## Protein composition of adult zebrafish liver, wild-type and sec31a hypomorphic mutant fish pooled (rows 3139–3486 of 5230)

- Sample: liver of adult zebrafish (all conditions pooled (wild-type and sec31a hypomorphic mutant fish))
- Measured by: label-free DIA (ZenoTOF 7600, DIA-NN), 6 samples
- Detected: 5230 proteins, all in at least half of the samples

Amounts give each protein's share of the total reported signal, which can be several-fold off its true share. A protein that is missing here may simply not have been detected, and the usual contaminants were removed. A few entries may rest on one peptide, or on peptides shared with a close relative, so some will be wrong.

| gene name | name | abundance (ppm) | seen in |
| --- | --- | --- | --- |
| ck2a1 | non-specific serine/threonine protein kinase | 25 | 6/6 |
| rabep1 | Rabaptin-5 | 25 | 6/6 |
| ranbp3b | Ran-binding protein 3 | 25 | 6/6 |
| usp9 | ubiquitinyl hydrolase 1 | 25 | 6/6 |
| si:ch211-197h24.6 | Si:ch211-197h24.6 | 25 | 6/6 |
| pacsin1b | Protein kinase C and casein kinase substrate in neurons protein 1 | 25 | 6/6 |
| spint1a | Low-density lipoprotein receptor-related protein 11 | 25 | 6/6 |
| ptrh2 | Peptidyl-tRNA hydrolase 2, mitochondrial | 25 | 6/6 |
| hspb8 | Heat shock protein beta-8 | 25 | 6/6 |
| atp2b1a | Calcium-transporting ATPase | 25 | 6/6 |
| chpt1 | Cholinephosphotransferase 1 | 25 | 6/6 |
| pak2a | non-specific serine/threonine protein kinase | 25 | 6/6 |
| polr2f | DNA-directed RNA polymerases I, II, and III subunit RPABC2 | 25 | 6/6 |
| wbp11 | WW domain-binding protein 11 | 25 | 6/6 |
| wdr43 | KIAA0007-like protein | 25 | 6/6 |
| lpla | Lipoprotein lipase | 25 | 6/6 |
| cgref1 | Cell growth regulator with EF-hand domain 1 | 25 | 6/6 |
| zgc:154075 | Uncharacterized protein LOC556929 | 25 | 6/6 |
| aspscr1 | Tether containing UBX domain for GLUT4 | 25 | 6/6 |
| ikbkg | NF-kappa-B essential modulator | 25 | 6/6 |
| rbm45 | RNA-binding motif protein 45 | 25 | 6/6 |
| dhcr7 | 7-dehydrocholesterol reductase | 25 | 6/6 |
| LOC103910973 |  | 25 | 6/6 |
| slc25a24 | Mitochondrial adenyl nucleotide antiporter SLC25A24 | 25 | 6/6 |
| LAP2 |  | 25 | 6/6 |
| gpcpd1 | Glycerophosphocholine phosphodiesterase GPCPD1 isoform X3 | 25 | 6/6 |
| mhc1zba | MHC class I antigen ZBA transcript variant 1 | 25 | 6/6 |
| si:ch211-197h24.9 | Si:ch211-197h24.9 | 25 | 6/6 |
| tmx4 | Zgc:112303 | 25 | 6/6 |
| sacm1lb | Phosphatidylinositol-3-phosphatase SAC1-B | 25 | 6/6 |
| slc16a10 | Monocarboxylate transporter 10 | 25 | 6/6 |
| st3gal8 | CMP-N-acetylneuraminate-beta-galactosamide-alpha-2,3-sialyltransferase 2 | 25 | 6/6 |
| utp20 | Small subunit processome component 20 homolog | 25 | 6/6 |
| pus1 | Pseudouridylate synthase 1 homolog | 25 | 6/6 |
| cav1 | Caveolin | 25 | 6/6 |
| nek5 |  | 25 | 5/6 |
| f13a1a.1 | Coagulation factor XIII, A1 polypeptide a, tandem duplicate 1 | 25 | 3/6 |
| pabpc4 | Polyadenylate-binding protein | 25 | 6/6 |
| armt1 | Damage-control phosphatase ARMT1 | 25 | 6/6 |
| plpp3 | Phospholipid phosphatase 3 | 25 | 6/6 |
| atp6v1e1b | V-type proton ATPase subunit E 1 | 25 | 6/6 |
| clp1 | Polyribonucleotide 5'-hydroxyl-kinase Clp1 | 25 | 6/6 |
| spg7 | Mitochondrial inner membrane m-AAA protease component paraplegin | 25 | 6/6 |
| arl1 | ADP-ribosylation factor-like protein 1 | 25 | 4/6 |
| insra | Tyrosine-protein kinase receptor | 25 | 6/6 |
| clic1 | Chloride intracellular channel protein | 25 | 6/6 |
| chd4b | Chromodomain-helicase-DNA-binding protein 4 isoform X2 | 25 | 6/6 |
| dnajc12 | DnaJ (Hsp40) homolog, subfamily C, member 12 | 25 | 6/6 |
| rapgef2b | Rap guanine nucleotide exchange factor 2 | 25 | 6/6 |
| mrps27 | Small ribosomal subunit protein mS27 | 25 | 6/6 |
| prkag1 | 5'-AMP-activated protein kinase subunit gamma-1 | 25 | 6/6 |
| ARHGDIB |  | 25 | 6/6 |
| tmem88a | Tmem88a protein | 25 | 6/6 |
| clmna | Calmin | 25 | 6/6 |
| mrps33 | Small ribosomal subunit protein mS33 | 24 | 5/6 |
| tyw1 | S-adenosyl-L-methionine-dependent tRNA 4-demethylwyosine synthase TYW1 | 24 | 6/6 |
| zgc:55558 | small monomeric GTPase | 24 | 5/6 |
| ddc | Aromatic-L-amino-acid decarboxylase | 24 | 6/6 |
| vps13a | Intermembrane lipid transfer protein VPS13A | 24 | 6/6 |
| exosc10 | Exosome complex component 10 | 24 | 6/6 |
| acbd6 | Acyl-CoA-binding domain-containing protein 6 | 24 | 6/6 |
| brd3a | Bromodomain-containing protein 3a isoform X5 | 24 | 6/6 |
| afg3l1 | Mitochondrial inner membrane m-AAA protease component AFG3L1 | 24 | 6/6 |
| ppp1cab | Serine/threonine-protein phosphatase | 24 | 6/6 |
| flvcr2b | Choline/ethanolamine transporter flvcr2b | 24 | 6/6 |
| hk1 | hexokinase | 24 | 6/6 |
| tomm34 | Mitochondrial import receptor subunit TOM34 | 24 | 6/6 |
| cd302 |  | 24 | 6/6 |
| mrpl4 | Large ribosomal subunit protein uL4m | 24 | 6/6 |
| nckap1 | Nck-associated protein 1 | 24 | 6/6 |
| slc6a13 | Transporter | 24 | 6/6 |
| golgb1 | Golgin subfamily B member 1 isoform X1 | 24 | 6/6 |
| dpp7 | Dipeptidyl peptidase 2 | 24 | 6/6 |
| czib | CXXC motif containing zinc binding protein | 24 | 6/6 |
| htatsf1 | 17S U2 SnRNP complex component HTATSF1 | 24 | 6/6 |
| mrpl43 | Large ribosomal subunit protein mL43 | 24 | 6/6 |
| pip4k2c | Phosphatidylinositol 5-phosphate 4-kinase type-2 gamma | 24 | 6/6 |
| exoc2 | Exocyst complex component 2 | 24 | 6/6 |
| rabac1 | PRA1 family protein | 24 | 6/6 |
| prep | Prolyl endopeptidase | 24 | 6/6 |
| pdcd6 | Programmed cell death protein 6 | 24 | 6/6 |
| mapk12 | Mitogen-activated protein kinase 12 | 24 | 6/6 |
| pea15 | Astrocytic phosphoprotein PEA-15 | 24 | 6/6 |
| pef1 | Peflin | 24 | 6/6 |
| si:dkey-261l7.2 | Si:dkey-261l7.2 | 24 | 6/6 |
| col6a3 |  | 24 | 6/6 |
| cyp39a1 | 24-hydroxycholesterol 7-alpha-hydroxylase | 24 | 6/6 |
| creg1 | Cellular repressor of E1A-stimulated genes 1 | 24 | 6/6 |
| eif4g2a | Eukaryotic translation initiation factor 4 gamma 2 | 24 | 6/6 |
| oga | Protein O-GlcNAcase | 24 | 6/6 |
| vamp5 | Vesicle-associated membrane protein 5 | 24 | 6/6 |
| acsl4a | long-chain-fatty-acid--CoA ligase | 24 | 6/6 |
| psma6b | Proteasome subunit alpha type | 24 | 3/6 |
| dut | Deoxyuridine 5'-triphosphate nucleotidohydrolase | 24 | 6/6 |
| polb | DNA polymerase beta | 24 | 6/6 |
| agfg1a | Arf-GAP domain and FG repeat-containing protein 1a isoform X6 | 24 | 6/6 |
| dnase2 | Deoxyribonuclease-2-alpha | 24 | 6/6 |
| mms19 | MMS19 nucleotide excision repair protein | 24 | 6/6 |
| tardbp |  | 24 | 6/6 |
| ptprf | Receptor-type tyrosine-protein phosphatase F | 24 | 6/6 |
| mrrf | Ribosome-recycling factor, mitochondrial | 24 | 6/6 |
| mrpl11 | Large ribosomal subunit protein uL11 | 24 | 6/6 |
| itgb1b | Integrin beta | 24 | 6/6 |
| col12a1a | Collagen alpha-1(XII) chain | 24 | 6/6 |
| ndufaf4 | NADH dehydrogenase [ubiquinone] 1 alpha subcomplex assembly factor 4 | 24 | 6/6 |
| creld2 | Cysteine-rich with EGF-like domain protein 2 | 24 | 6/6 |
| mrps35 | Small ribosomal subunit protein mS35 | 24 | 6/6 |
| nup43 | Nucleoporin 43 | 24 | 6/6 |
| ddx21 | RNA helicase | 24 | 6/6 |
| asmt2 | Acetylserotonin O-methyltransferase | 24 | 6/6 |
| ugt5a1 | UDP-glucuronosyltransferase | 24 | 4/6 |
| znf576.2 | Zgc:175096 protein | 24 | 6/6 |
| fhit | Bis(5'-adenosyl)-triphosphatase | 24 | 6/6 |
| ppp1r2 | Protein phosphatase 1, regulatory (inhibitor) subunit 2 | 24 | 6/6 |
| supt5h | Transcription elongation factor SPT5 | 24 | 6/6 |
| caska | Peripheral plasma membrane protein CASK | 24 | 6/6 |
| rdh14b | Retinol dehydrogenase 14b | 24 | 6/6 |
| m6pr | Cation-dependent mannose-6-phosphate receptor | 24 | 6/6 |
| prkcaa | Protein kinase C | 24 | 6/6 |
| mrps30 | 39S ribosomal protein S30, mitochondrial | 24 | 6/6 |
| gja13.1 | Gap junction protein | 24 | 5/6 |
| cpsf3 | Cleavage and polyadenylation specificity factor subunit 3 | 23 | 6/6 |
| ncoa5 | Nuclear receptor coactivator 5 isoform X1 | 23 | 6/6 |
| rbm14b | RNA-binding protein 14 | 23 | 6/6 |
| trappc11 | Trafficking protein particle complex subunit 11 | 23 | 6/6 |
| casp7 | Caspase-7 isoform X4 | 23 | 6/6 |
| vps26c | Vacuolar protein sorting-associated protein 26C | 23 | 6/6 |
| rcn2 | Zgc:110594 | 23 | 6/6 |
| slc37a2 | Glucose-6-phosphate exchanger SLC37A2 | 23 | 6/6 |
| rint1 | RAD50-interacting protein 1 | 23 | 6/6 |
| rptor | Regulatory-associated protein of mTOR | 23 | 6/6 |
| pbdc1 | Polysaccharide biosynthesis domain-containing 1 | 23 | 6/6 |
| phka2 | Phosphorylase b kinase regulatory subunit | 23 | 6/6 |
| baiap2l1b | BAR/IMD domain-containing adapter protein 2-like 1 | 23 | 6/6 |
| trappc12 | Trafficking protein particle complex subunit 12 | 23 | 6/6 |
| serf2b | Small EDRK-rich factor 2 | 23 | 6/6 |
| wu:fi12h07 | Uncharacterized protein LOC550326 precursor | 23 | 6/6 |
| epn2 | Epsin-2 isoform X3 | 23 | 6/6 |
| rbm28 | RNA-binding protein 28 | 23 | 6/6 |
| tbc1d9b | TBC1 domain family member 9B | 23 | 6/6 |
| tgm1l1 | Protein-glutamine gamma-glutamyltransferase K | 23 | 6/6 |
| prrc2c | Proline-rich coiled-coil 2C | 23 | 6/6 |
| slc35f6 | Solute carrier family 35 member F6 | 23 | 6/6 |
| anpepla | Aminopeptidase | 23 | 6/6 |
| hdhd2 | Haloacid dehalogenase-like hydrolase domain-containing protein 2 | 23 | 6/6 |
| rnf185 | E3 ubiquitin-protein ligase RNF185 | 23 | 6/6 |
| pqbp1 | Polyglutamine-binding protein 1 | 23 | 6/6 |
| ube3c | Ubiquitin-protein ligase E3C | 23 | 6/6 |
| sult2st3 | Sulfotransferase | 23 | 5/6 |
| ube2ka | Ubiquitin-conjugating enzyme E2 K | 23 | 6/6 |
| cyp26b1 | Cytochrome P450 26B1 | 23 | 4/6 |
| hnrnpul1 | Heterogeneous nuclear ribonucleoprotein U-like 1 | 23 | 6/6 |
| plbd2 | Phospholipase B-like | 23 | 6/6 |
| pmela | Premelanosome protein a precursor | 23 | 5/6 |
| phpt1 | 14 kDa phosphohistidine phosphatase | 23 | 6/6 |
| cyp24a1 | 1,25-dihydroxyvitamin D(3) 24-hydroxylase, mitochondrial | 23 | 6/6 |
| naa25 | N-alpha-acetyltransferase 25, NatB auxiliary subunit | 23 | 6/6 |
| rcc1 | Regulator of chromosome condensation | 23 | 6/6 |
| im:7138260 |  | 23 | 6/6 |
| pdcd10a | Programmed cell death protein 10-A | 23 | 6/6 |
| myo1hb | Unconventional myosin-Ih isoform X4 | 23 | 6/6 |
| ccdc25 | Coiled-coil domain-containing protein 25 | 23 | 6/6 |
| pdcd4b | Programmed cell death protein 4 | 23 | 6/6 |
| vtna | Vitronectin a | 23 | 6/6 |
| ppp6r2b | Protein phosphatase 6, regulatory subunit 2b | 23 | 6/6 |
| ctdspl2a | CTD small phosphatase-like protein 2-A | 23 | 6/6 |
| nherf1a | Na(+)/H(+) exchange regulatory cofactor NHE-RF | 23 | 6/6 |
| upf2 |  | 23 | 6/6 |
| zcchc6 |  | 23 | 6/6 |
| thoc3 | THO complex subunit 3 | 23 | 5/6 |
| fas |  | 23 | 6/6 |
| sh3bgrl2 | SH3 domain-binding glutamic acid-rich-like protein 2 | 23 | 6/6 |
| zcchc4 | rRNA N(6)-adenosine-methyltransferase ZCCHC4 | 23 | 6/6 |
| borcs5 | BLOC-1-related complex subunit 5 | 23 | 4/6 |
| plbd1a | Phospholipase B-like | 23 | 6/6 |
| xrcc1 | DNA repair protein XRCC1 | 23 | 6/6 |
| si:ch73-234b20.5 | Si:ch73-234b20.5 | 23 | 6/6 |
| ddx55 | ATP-dependent RNA helicase DDX55 | 23 | 6/6 |
| sass6 | Spindle assembly abnormal protein 6 homolog | 23 | 6/6 |
| efr3a |  | 22 | 6/6 |
| grk3 | G protein-coupled receptor kinase | 22 | 6/6 |
| washc1 | WASH complex subunit 1 | 22 | 6/6 |
| sergef | Secretion-regulating guanine nucleotide exchange factor | 22 | 6/6 |
| casp8 |  | 22 | 6/6 |
| apoob | MICOS complex subunit | 22 | 6/6 |
| dspa |  | 22 | 6/6 |
| slc25a51b | Solute carrier family 25 member 51b | 22 | 6/6 |
| dhfr | dihydrofolate reductase | 22 | 6/6 |
| eefsec | Selenocysteine-specific elongation factor | 22 | 6/6 |
| pdxp | Pyridoxal (pyridoxine, vitamin B6) phosphatase | 22 | 6/6 |
| btd | Biotinidase | 22 | 6/6 |
| top3b | DNA topoisomerase | 22 | 6/6 |
| EWSR1 |  | 22 | 6/6 |
| nup107 | Nuclear pore complex protein | 22 | 6/6 |
| phex | Phosphate-regulating endopeptidase homolog, X-linked | 22 | 6/6 |
| ankrd28b | Ankyrin repeat domain 28b | 22 | 6/6 |
| asz1 | Ankyrin repeat, SAM and basic leucine zipper domain-containing protein 1 | 22 | 5/6 |
| gmppaa | Mannose-1-phosphate guanylyltransferase regulatory subunit alpha-A | 22 | 5/6 |
| nup214 |  | 22 | 6/6 |
| si:ch73-15n24.1 | Si:ch73-15n24.1 | 22 | 6/6 |
| LOC108180725 |  | 22 | 6/6 |
| itga9 | Integrin alpha-9 | 22 | 6/6 |
| sco2 | Protein SCO2 homolog, mitochondrial | 22 | 6/6 |
| cib1 | Calcium and integrin-binding protein 1 | 22 | 6/6 |
| tmtc3 | Protein O-mannosyl-transferase TMTC3 | 22 | 6/6 |
| myh11a | Myosin-11a isoform X2 | 22 | 6/6 |
| hexa | Beta-hexosaminidase | 22 | 6/6 |
| mrps31 | Small ribosomal subunit protein mS31 | 22 | 6/6 |
| luc7l | LUC7-like (S. cerevisiae) | 22 | 6/6 |
| nudt6 | Nucleoside diphosphate-linked moiety X motif 6 | 22 | 6/6 |
| fam49bb | Family with sequence similarity 49 member Bb | 22 | 6/6 |
| pla2g6 |  | 22 | 6/6 |
| sin3ab | Paired amphipathic helix protein Sin3a | 22 | 6/6 |
| trip11 | Thyroid hormone receptor interactor 11 | 22 | 6/6 |
| si:ch1073-464p5.4 | Uncharacterized protein LOC100007431 precursor | 22 | 6/6 |
| ifi44a1 | Interferon-induced protein 44-like | 22 | 4/6 |
| soat2 |  | 22 | 6/6 |
| chmp6 | Charged multivesicular body protein 6 | 22 | 6/6 |
| pmvk | Phosphomevalonate kinase | 22 | 6/6 |
| ndufab1a | Acyl carrier protein | 22 | 6/6 |
| hgsnat | Heparan-alpha-glucosaminide N-acetyltransferase isoform X2 | 22 | 6/6 |
| cpsf1 | Cleavage and polyadenylation specificity factor subunit 1 | 22 | 6/6 |
| cbln13 | Si:ch211-284o19.6 protein | 22 | 6/6 |
| zgc:171490 | Uncharacterized protein LOC558926 precursor | 22 | 6/6 |
| ppfibp1a | PPFIA-binding protein 1a | 22 | 6/6 |
| f13a1b | protein-glutamine gamma-glutamyltransferase | 22 | 6/6 |
| hmgn1b | Non-histone chromosomal protein HMG-like | 22 | 6/6 |
| psmb8a | Proteasome subunit beta | 22 | 6/6 |
| cul2 | Cullin-2 | 22 | 6/6 |
| zgc:55347 |  | 22 | 6/6 |
| mvk | Mevalonate kinase | 22 | 6/6 |
| rxrba | Retinoic acid receptor RXR-beta-A | 22 | 6/6 |
| skic3 | Superkiller complex protein 3 | 22 | 6/6 |
| ndufb11 | NADH dehydrogenase [ubiquinone] 1 beta subcomplex subunit 11, mitochondrial | 22 | 3/6 |
| pdlim2 | PDZ and LIM domain protein 2 | 22 | 6/6 |
| rbm39a | RNA-binding motif protein 39a | 22 | 6/6 |
| cfdp1 | Craniofacial development protein 1 | 22 | 6/6 |
| strap | Serine-threonine kinase receptor-associated protein | 22 | 6/6 |
| dync1li1 | Dynein light intermediate chain | 22 | 6/6 |
| ap3s1 | AP-3 complex subunit sigma-1 | 22 | 6/6 |
| hemgn | Hemogen | 22 | 6/6 |
| cnn1b | Calponin | 22 | 6/6 |
| serpinh1a | Serpin H1 | 22 | 6/6 |
| tmx1 | Thioredoxin-related transmembrane protein 1 | 22 | 6/6 |
| chmp2a | Charged multivesicular body protein 2a | 22 | 3/6 |
| rab5aa | small monomeric GTPase | 22 | 6/6 |
| LOC108181187 | Uncharacterized protein isoform X4 | 22 | 6/6 |
| abcg2c | Broad substrate specificity ATP-binding cassette transporter ABCG2c isoform X1 | 22 | 6/6 |
| tmem65 | Transmembrane protein 65 | 22 | 6/6 |
| myo6b | Unconventional myosin-VI | 22 | 6/6 |
| hmbsb | Porphobilinogen deaminase | 22 | 6/6 |
| arhgap10 | Rho GTPase-activating protein 10 | 22 | 6/6 |
| b4galt1l | Beta-1,4-galactosyltransferase | 21 | 6/6 |
| ddx41 | Probable ATP-dependent RNA helicase DDX41 | 21 | 6/6 |
| mrpl22 | Large ribosomal subunit protein uL22m | 21 | 6/6 |
| trmt2a | tRNA (uracil(54)-C(5))-methyltransferase | 21 | 6/6 |
| pcid2 | PCI domain-containing protein 2 | 21 | 6/6 |
| slc12a4 | Solute carrier family 12 member 4 | 21 | 6/6 |
| ogfod1 | Prolyl 3-hydroxylase OGFOD1 | 21 | 6/6 |
| fip1l1 | Pre-mRNA 3'-end-processing factor FIP1 | 21 | 6/6 |
| tfcp2 | Alpha-globin transcription factor CP2 isoform X3 | 21 | 6/6 |
| si:ch73-91k6.2 | Alpha-1,6-mannosyl-glycoprotein 2-beta-N-acetylglucosaminyltransferase | 21 | 6/6 |
| cyp2v1 | Cytochrome P450, family 2, subfamily V, polypeptide 1 isoform X2 | 21 | 6/6 |
| faf2 | FAS-associated factor 2 | 21 | 6/6 |
| slka | non-specific serine/threonine protein kinase | 21 | 6/6 |
| crnkl1 | Crooked neck-like protein 1 | 21 | 6/6 |
| exosc2 | Exosome complex component RRP4 | 21 | 6/6 |
| lars2 | leucine--tRNA ligase | 21 | 6/6 |
| ptbp1b | Polypyrimidine tract-binding protein 1 | 21 | 6/6 |
| rdh12l | NADP-retinol dehydrogenase | 21 | 6/6 |
| itgae.2 | Integrin alpha-E isoform X1 | 21 | 6/6 |
| wdr3 | WD repeat-containing protein 3 | 21 | 6/6 |
| rbm19 | Probable RNA-binding protein 19 | 21 | 6/6 |
| f10 | coagulation factor Xa | 21 | 6/6 |
| cfhl4 |  | 21 | 6/6 |
| nfxl1 | Nuclear transcription factor, X-box-binding-like 1 | 21 | 6/6 |
| si:ch211-14c7.2 |  | 21 | 6/6 |
| UFD2 |  | 21 | 6/6 |
| hddc2 | 5'-deoxynucleotidase HDDC2 | 21 | 6/6 |
| spata5 |  | 21 | 6/6 |
| vma21 | Vacuolar ATPase assembly integral membrane protein vma21 | 21 | 6/6 |
| LOC101885270 |  | 21 | 6/6 |
| akap13 | A-kinase anchor protein 13 isoform X1 | 21 | 6/6 |
| ifi44f3 | Interferon-induced protein 44-like isoform X1 | 21 | 5/6 |
| trnt1 | CCA tRNA nucleotidyltransferase 1, mitochondrial | 21 | 6/6 |
| dhx37 | Activating signal cointegrator 1 complex subunit 3 | 21 | 6/6 |
| pex5lb | PEX5-related protein | 21 | 6/6 |
| uggt2 | UDP-glucose ceramide glucosyltransferase-like 1 | 21 | 6/6 |
| mfap4.13 | Microfibril-associated glycoprotein 4-like precursor | 21 | 6/6 |
| sltm | SAFB-like transcription modulator | 21 | 6/6 |
| Bag6 | Large proline-rich protein BAG6 | 21 | 6/6 |
| tor |  | 21 | 6/6 |
| ifi35 |  | 21 | 6/6 |
| ppp1r13l | Protein phosphatase 1, regulatory subunit 13-like | 21 | 6/6 |
| niban2b | Niban apoptosis regulator 2b | 21 | 6/6 |
| nelfe | Negative elongation factor E | 21 | 6/6 |
| abcg5 | ATP-binding cassette sub-family G member 5 | 21 | 6/6 |
| fam98a | Family with sequence similarity 98 member A | 21 | 6/6 |
| eif4ebp3 | Eukaryotic translation initiation factor 4E-binding protein 3 | 21 | 6/6 |
| LOC108191316 |  | 21 | 6/6 |
| parp2 | Poly [ADP-ribose] polymerase | 21 | 6/6 |
| cstf1 | Cleavage stimulation factor subunit 1 | 21 | 6/6 |
| ei24 | Etoposide-induced protein 2.4 homolog | 21 | 4/6 |
| usp8 | Ubiquitin carboxyl-terminal hydrolase 8 | 21 | 6/6 |
| ctsc | Dipeptidyl peptidase 1 | 21 | 6/6 |
| ankzf1 | tRNA endonuclease ANKZF1 | 21 | 6/6 |
| lancl2 | LanC-like protein 2 | 21 | 6/6 |
| vps25 | Vacuolar protein-sorting-associated protein 25 | 21 | 6/6 |
| LOC100537809 |  | 21 | 6/6 |
| tex264a | Testis-expressed 264, ER-phagy receptor a | 21 | 6/6 |
| u2surp | U2 snRNP-associated SURP motif-containing protein | 21 | 6/6 |
| ptges3b | Prostaglandin E synthase 3 | 21 | 6/6 |
| si:dkey-7j14.6 | Si:dkey-7j14.6 | 21 | 6/6 |
| dcp1b | 5'-(N(7)-methylguanosine 5'-triphospho)-[mRNA] hydrolase | 21 | 6/6 |
| pwp1 | Periodic tryptophan protein 1 homolog | 21 | 6/6 |
| supt16h | FACT complex subunit | 21 | 6/6 |
| babam2 | BRISC and BRCA1-A complex member 2 | 21 | 6/6 |
| ppp1r9ala | Neurabin-1 | 21 | 6/6 |
| srrm1 | Serine/arginine repetitive matrix protein 1 | 21 | 6/6 |
| mrpl37 | Large ribosomal subunit protein mL37 | 21 | 6/6 |
| tap2t | Antigen peptide transporter 2 | 21 | 6/6 |
| bat3 |  | 21 | 6/6 |
| gkap1 | G kinase-anchoring protein 1 | 21 | 6/6 |
| tab1 |  | 21 | 6/6 |
| iws1 | Protein IWS1 homolog isoform X1 | 21 | 6/6 |
| ugt5a5 | UDP-glucuronosyltransferase | 21 | 6/6 |
| zfyve21 | Zinc finger FYVE domain-containing protein 21 | 21 | 6/6 |
| lsm2 |  | 20 | 6/6 |
| alg2 | Alpha-1,3/1,6-mannosyltransferase ALG2 | 20 | 6/6 |
| nek9 |  | 20 | 6/6 |
| hmgcs1 | Hydroxymethylglutaryl-CoA synthase | 20 | 6/6 |
| homer1b | Homer protein homolog 1 | 20 | 6/6 |
| mlxipl | Carbohydrate-responsive element-binding protein-like | 20 | 6/6 |
| tfam | Transcription factor A, mitochondrial | 20 | 6/6 |
| blvra | Biliverdin reductase A | 20 | 5/6 |
| sars2 | Serine--tRNA ligase, mitochondrial | 20 | 6/6 |
| ap2s1 | AP complex subunit sigma | 20 | 6/6 |
| lnpep | Leucyl-cystinyl aminopeptidase | 20 | 6/6 |
| eps8a | Epidermal growth factor receptor kinase substrate 8-like protein 1 | 20 | 6/6 |
| prkar1ab | cAMP-dependent protein kinase type I-alpha regulatory subunit | 20 | 6/6 |
| sf3b4 | Splicing factor 3B subunit 4 | 20 | 6/6 |
| dnajc1 | DnaJ homolog subfamily C member 1 | 20 | 6/6 |
| utp15 | U3 small nucleolar RNA-associated protein 15 homolog | 20 | 6/6 |
| mogat3b | Acyltransferase | 20 | 6/6 |
| ppwd1 | peptidylprolyl isomerase | 20 | 6/6 |
| noc3l | Nucleolar complex protein 3 homolog | 20 | 6/6 |
| f9b | Coagulation factor IX | 20 | 6/6 |
| uacaa | Uveal autoantigen with coiled-coil domains and ankyrin repeats | 20 | 6/6 |